## Sus scrofa TXNDC12 (Thioredoxin domain-containing protein 12)

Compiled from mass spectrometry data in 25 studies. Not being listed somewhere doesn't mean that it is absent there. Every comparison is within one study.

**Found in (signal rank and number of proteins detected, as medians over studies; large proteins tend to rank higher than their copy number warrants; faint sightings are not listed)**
• pancreas | rank 450 of 6500 (2 studies, 360 to 540)
• pancreatic ductal organoids | rank 790 of 8300 (1 study)
• skeletal muscle | rank 330 of 780 (1 study)
• granulosa cells | rank 1000 of 4300 (1 study)
• fermented sausage (Sus scrofa with Lactococcus lactis) | rank 820 of 1900 (1 study)
• liver | rank 1200 of 3700 (2 studies, 1100 to 1200)
• IPEC-J2 cells (Sus scrofa with Salmonella enterica) | rank 870 of 2100 (1 study)
• left atrium | rank 1400 of 5200 (1 study)
• right ventricle | rank 1500 of 5000 (1 study)
• vocal fold | rank 880 of 1600 (1 study)
• left ventricle | rank 1600 of 5000 (1 study)
• right atrium | rank 1700 of 5200 (1 study)
• anterior pituitary cells | rank 1800 of 6400 (1 study)
• oocytes | rank 980 of 1700 (1 study)
• IPEC-J2 cells | rank 1100 of 2000 (1 study)
• lung | rank 1300 of 2800 (2 studies, 320 to 2400)
• airway leukocytes | rank 1300 of 2400 (1 study)
• cerebral cortex | rank 1900 of 4600 (1 study)
• jejunum | rank 1700 of 3500 (1 study)
• lung | rank 1800 of 4200 (2 studies, 1400 to 2300)
• cecum | rank 1700 of 3500 (1 study)
• longissimus dorsi muscle | rank 2100 of 5100 (1 study)
• endometrium | rank 2300 of 5100 (1 study)
• skeletal muscle | rank 1800 of 3000 (1 study)
• caudate nucleus | rank 2400 of 5100 (1 study)
• heart left ventricle | rank 2000 of 3500 (1 study)
• lung lower lobe | rank 1900 of 3200 (1 study)
• duodenum | rank 2100 of 3500 (1 study)
• pituitary gland | rank 3100 of 6400 (1 study)
• proximal colon | rank 2300 of 3500 (1 study)
• distal colon | rank 2200 of 3200 (1 study)